**APZ42_030647 (60S ribosomal protein L32) in Daphnia magna**

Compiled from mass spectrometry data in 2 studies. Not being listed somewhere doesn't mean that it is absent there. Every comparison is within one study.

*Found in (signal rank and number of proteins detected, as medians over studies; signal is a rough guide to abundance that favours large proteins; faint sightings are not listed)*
  gut: #200 of 5000 (1 study)
  whole body: #220 of 4400 (1 study)
  whole organism: #660 of 2300 (1 study)